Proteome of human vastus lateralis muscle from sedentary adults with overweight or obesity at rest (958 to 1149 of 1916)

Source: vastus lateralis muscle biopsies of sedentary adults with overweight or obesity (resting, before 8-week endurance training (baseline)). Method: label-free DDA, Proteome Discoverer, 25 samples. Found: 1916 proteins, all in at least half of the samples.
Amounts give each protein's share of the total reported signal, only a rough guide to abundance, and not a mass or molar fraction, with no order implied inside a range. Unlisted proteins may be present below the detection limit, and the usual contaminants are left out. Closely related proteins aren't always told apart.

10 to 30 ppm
Gene	Accession
ABLIM2	Q6H8Q1
ACAD9	Q9H845
ACOT9	Q9Y305
ADH1B	P00325
ADH4	P08319
ADPRS	Q9NX46
AGT	P01019
AHSA1	O95433
AHSP	Q9NZD4
AKR1A1	P14550
ALDH7A1	P49419
AMBP	P02760
ANK3	Q12955
ANXA3	P12429
AOC3	Q16853
APOD	P05090
APRT	P07741
ASPH	Q12797
AZGP1	P25311
BLMH	Q13867
BLVRA	P53004
CACNG1	Q06432
CAMK2B	Q13554
CAST	P20810
CLPP	Q16740
CMPK1	P30085
COL12A1	Q99715
COMT	P21964
COPS2	P61201
COPS5	Q92905
COPS8	Q99627
COX7A2	P14406
CPA3	P15088
CRKL	P46109
CTBP1	Q13363
CUL4A	Q13619
CUTC	Q9NTM9
DARS1	P14868
DBT	P11182
DDI2	Q5TDH0
DDX39B	Q13838
DNAJA4	Q8WW22
DPP3	Q9NY33
DPYSL2	Q16555
DSTN	P60981
DTNA	Q9Y4J8
EHD1	Q9H4M9
EIF3D	O15371
EIF3J	O75822
EIF3K	Q9UBQ5
EIF4B	P23588
EPB42	P16452
F2	P00734
FAHD1	Q6P587
FAM136A	Q96C01
FECH	P22830
FIS1	Q9Y3D6
FLOT2	Q14254
FMOD	Q06828
FUBP1	Q96AE4
GATM	P50440
GCSH	P23434
GET3	O43681
GGCT	O75223
GNB2	P62879
GPX1	P07203
GRB2	P62993
GSS	P48637
GSTM1	P09488
H2AZ2	Q71UI9
HBE1	P02100
HINT3	Q9NQE9
HNRNPU	Q00839
HPR	P00739
HRG	P04196
IGHM	P01871
IGKV3-7	A0A075B6H7
IMPDH2	P12268
IPO7	O95373
ISOC2	Q96AB3
IVD	P26440
KLHL31	Q9H511
LCP1	P13796
MACROH2A1	O75367
MAP2K1	Q02750
MAP2K3	P46734
MAPK1	P28482
MAPK12	P53778
MCTS1	Q9ULC4
MCU	Q8NE86
MECR	Q9BV79
MLEC	Q14165
MLIP	Q5VWP3
MPST	P25325
MT-ND1	P03886
MT-ND5	P03915
MYO18B	Q8IUG5
MYOC	Q99972
NAE1	Q13564
NAXE	Q8NCW5
NCK1	P16333
NDUFB6	O95139
NDUFC1	O43677
NIBAN1	Q9BZQ8
NLRX1	Q86UT6
NPLOC4	Q8TAT6
NSF	P46459
NUBP2	Q9Y5Y2
OXCT1	P55809
PCBP2	Q15366
PERM1	Q5SV97
PFAS	O15067
PFDN2	Q9UHV9
PGK2	P07205
PLIN5	Q00G26
PNPO	Q9NVS9
PON1	P27169
PPP1R2	P41236
PPP3CA	Q08209
PPP3CB	P16298
PRKAA2	P54646
PRKAB2	O43741
PRKAG1	P54619
PRKCSH	P14314
PROB1	E7EW31
PRR33	A8MZF0
PSMB3	P49720
PSMB6	P28072
PSMC4	P43686
PSMD14	O00487
PSMD3	O43242
PSMD6	Q15008
PTCD3	Q96EY7
PTGES3	Q15185
PTPA	Q15257
PUDP	Q08623
RAB18	Q9NP72
RANBP1	P43487
RNF123	Q5XPI4
RPL10	P27635
RPL10A	P62906
RPL11	P62913
RPL13	P26373
RPL15	P61313
RPL22	P35268
RPL23A	P62750
RPL27A	P46776
RPL5	P46777
RPLP1	P05386
RPN2	P04844
RPS11	P62280
RPS14	P62263
RPS15A	P62244
RPS16	P62249
RPS17	P08708
RPS20	P60866
RPS21	P63220
RPS5	P46782
RPS6KA3	P51812
RPS8	P62241
RTCA	O00442
RTRAF	Q9Y224
S100A10	P60903
S100A13	Q99584
SCRN2	Q96FV2
SDHC	Q99643
SEC22B	O75396
SERBP1	Q8NC51
SERPINA6	P08185
SIRT5	Q9NXA8
SLC2A1	P11166
SLIRP	Q9GZT3
SMTNL2	Q2TAL5
SPR	P35270
STAC3	Q96MF2
STOML2	Q9UJZ1
TACO1	Q9BSH4
TBCA	O75347
TGFBI	Q15582
TIMM44	O43615
TMED10	P49755
TMEM205	Q6UW68
TOM1	O60784
TOMM70	O94826
TXNL1	O43396
UBE2D3	P61077
UBE2V1	Q13404
USO1	O60763
VBP1	P61758
XPNPEP1	Q9NQW7
YWHAH	Q04917
YWHAQ	P27348